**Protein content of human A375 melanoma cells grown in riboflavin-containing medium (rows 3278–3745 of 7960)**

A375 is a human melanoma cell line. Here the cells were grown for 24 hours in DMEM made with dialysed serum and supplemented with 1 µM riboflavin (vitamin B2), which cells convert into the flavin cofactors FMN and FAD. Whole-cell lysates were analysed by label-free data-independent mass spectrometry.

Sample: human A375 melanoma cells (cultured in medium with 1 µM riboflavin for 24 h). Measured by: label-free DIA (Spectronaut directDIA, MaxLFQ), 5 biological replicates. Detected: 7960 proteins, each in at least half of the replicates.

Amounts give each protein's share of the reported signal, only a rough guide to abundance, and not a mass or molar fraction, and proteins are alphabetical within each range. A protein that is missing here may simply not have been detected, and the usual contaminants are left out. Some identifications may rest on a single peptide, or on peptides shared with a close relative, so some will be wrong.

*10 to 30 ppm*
- AASS
- ABCC1
- ABHD11
- ABHD12
- ABRACL
- ADO
- AGPAT2
- ALKBH6
- ALKBH8
- ANK3
- ANKHD1
- ANKLE2
- ANKRD28
- ANKRD52
- APPL2
- ARAF
- ARF1
- ARFGEF2
- ARFIP1
- ARHGAP35
- ARHGAP5
- ARID2
- ARMC10
- ASB9
- ASCC1
- ATP2B1
- ATP2C1
- ATP5F1D
- ATPAF1
- ATPAF2
- ATRX
- ATXN2
- AVL9
- BAG5
- BAZ2A
- BCL10
- BCL7B
- BICD2
- BIRC6
- BPTF
- BRD9
- BUB1
- C15orf40
- C1orf226
- CALM1/CALM2/CALM3
- CAMSAP1
- CAMSAP2
- CBL
- CBLL1
- CBR3
- CBX1
- CBX4
- CCDC43
- CCDC9
- CCDC93
- CCDC97
- CCNB1
- CDC42EP3
- CDC42EP4
- CDCA5
- CDCA8
- CDK12
- CEBPB
- CFDP1
- CHCHD1
- CHID1
- CHML
- CHMP6
- CHP1
- CHPF
- CKAP2
- CKS2
- CLIP1
- CLN6
- CMTR1
- CNBP
- CNOT10
- CNPY3
- COG8
- COIL
- COMMD4
- COX6B1
- COX7A2L
- CREG1
- CRLF3
- CSNK1D
- CST3
- CTH
- CTTNBP2NL
- CTU2
- CXorf38
- CYB561D2
- CYB5R2
- DCAF16
- DCTN2
- DDAH1
- DERPC
- DGKA
- DHCR7
- DHRS3
- DHRS7
- DHTKD1
- DHX35
- DHX57
- DLGAP4
- DNAJB14
- DNAJB6
- DNPH1
- DOCK1
- DPCD
- DPH2
- DPH5
- DPYD
- DUS3L
- DUSP3
- DYNLRB1
- ECSIT
- EIF2AK4
- EIF4A2
- ELP6
- EML3
- EP400
- EPB41
- EPN1
- ERGIC2
- ERGIC3
- ERI3
- ERRFI1
- EXOC1
- EXOC8
- EZH2
- FAHD2A
- FAM20B
- FAM83G
- FLOT2
- FLVCR1
- FLYWCH2
- FNDC3B
- FOXK2
- FUCA1
- G6PC3
- GAA
- GALK2
- GDAP1
- GEMIN7
- GET4
- GLA
- GLE1
- GLMN
- GNA13
- GNAQ
- GNB1L
- GOLGA4
- GOLIM4
- GOPC
- GPX4
- GUK1
- HAUS5
- HDHD2
- HDHD5
- HEATR3
- HECTD3
- HGH1
- HIKESHI
- HINT2
- HIRIP3
- HLA-DQB1
- HMCES
- HMGN1
- HMOX1
- HOMER3
- HPCAL1
- HPF1
- HSDL1
- HTATIP2
- HTT
- ICMT
- IMPA2
- INTS10
- INTS4
- INTS7
- INTS8
- ISYNA1
- ITSN2
- KCT2
- KIF22
- KIF23
- KIF3A
- KYAT3
- LAGE3
- LARP7
- LDLR
- LENG1
- LIMCH1
- LMAN2L
- LNPK
- LRCH1
- LYRM2
- LYRM4
- MAIP1
- MAP2K4
- MAP2K6
- MAP4K5
- MAP7D3
- MAPK14
- MAPKAPK2
- MAPRE2
- MARK2
- MAX
- MCM3AP
- MCU
- MECP2
- MED12
- MED23
- MED25
- MELTF
- MFN2
- MICOS13
- MIEN1
- MINK1
- MKLN1
- MLH1
- MLKL
- MMGT1
- MOB2
- MOCS2
- MPI
- MRM1
- MRPL12
- MRPL27
- MRPL3
- MRPL48
- MRPL55
- MRPS18A
- MRPS26
- MRPS33
- MTA3
- MTCL2
- MTFP1
- MTG1
- MTHFS
- MTHFSD
- MTMR9
- MYH14
- MYO19
- MYO5A
- MZT2B
- NAA35
- NADK2
- NAPG
- NARS2
- NCKIPSD
- NDUFA12
- NDUFA3
- NDUFA7
- NDUFB1
- NDUFB6
- NDUFS6
- NEFL
- NELFCD
- NF1
- NFAT5
- NFIC
- NHSL1
- NIPSNAP3A
- NISCH
- NMRAL1
- NOL12
- NOP10
- NQO2
- NRGN
- NRM
- NT5C
- NTHL1
- NUDT15
- NUF2
- NUSAP1
- NXT1
- OCRL
- ODR4
- ORC2
- ORC6
- OTULIN
- P3H4
- PALLD
- PAXX
- PDCL
- PDCL3
- PELO
- PFDN5
- PFKFB3
- PHLDA1
- PHLDB1
- PIGO
- PLD3
- PLEKHA5
- PMS2
- PNPLA6
- POGK
- POLE4
- POLR2F
- POP7
- POTEF
- POU2F1
- PPIL1
- PPIL2
- PPP6R3
- PREX1
- PRUNE1
- PSMD10
- PTAR1
- PTK2
- PTP4A2
- PTPN2
- PTRHD1
- PXMP2
- PXN
- QPCTL
- QSOX2
- RAB32
- RABGAP1
- RABGEF1
- RABIF
- RABL3
- RAD51AP1
- RAI1
- RAI14
- RALB
- RANBP6
- RANBP9
- RAPH1
- RASAL2
- RBCK1
- RDH13
- RFK
- RFX1
- RIOK2
- RIPK1
- RMI2
- RNF214
- ROCK1
- RPL36AL
- RPLP2
- RPP25
- RPS6KB1
- RRM2B
- RRP8
- RTN4IP1
- RXRB
- SAC3D1
- SCAMP2
- SCLY
- SDF2
- SEC11C
- SEC24B
- SEC62
- SEL1L
- SELENOT
- SEPTIN6
- SFXN2
- SHOC2
- SHPK
- SHQ1
- SIN3A
- SKP2
- SLC25A12
- SLC25A22
- SLC35A2
- SLC39A14
- SLC4A7
- SLC5A6
- SLFN5
- SLMAP
- SMAD5
- SMARCA1
- SMC5
- SMG8
- SNIP1
- SNRNP27
- SNTB1
- SNX8
- SNX9
- SPDL1
- SPG21
- SPIN1
- SPPL2A
- SPTBN2
- SRPK2
- SRSF10
- SSTR2
- SSX2
- STARD13
- STEEP1
- STK3
- SUDS3
- SURF1
- SVIL
- SYDE1
- SYNGR1
- SYNGR2
- SYNJ2BP
- SYNPO
- TACC2
- TACO1
- TAF6L
- TBC1D23
- TBC1D5
- TBC1D9B
- TFDP1
- THOC5
- TIMM21
- TLE3
- TM9SF1
- TMEM201
- TMEM209
- TMEM223
- TMEM38B
- TMEM87A
- TNS2
- TOLLIP
- TOMM5
- TPMT
- TPP1
- TRAM1
- TRAPPC2L
- TRAPPC5
- TRIM11
- TRIM33
- TRIM65
- TRMT11
- TSC2
- TSPAN14
- TUT1
- UACA
- UBIAD1
- UBXN6
- UCKL1
- UFSP2
- UHRF2
- UPF2
- UQCC2
- USP4
- USP48
- VAC14
- VMP1
- VPS39
- VPS51
- VPS53
- VPS72
- VTA1
- WAC
- WBP4
- WDHD1
- WDR13
- WDR4
- WIZ
- WLS
- WTAP
- XPO6
- YIF1A
- YIF1B
- YIPF5
- ZC2HC1A
- ZMYM3
- ZNF148
- ZNF384
- ZNF609
- ZWILCH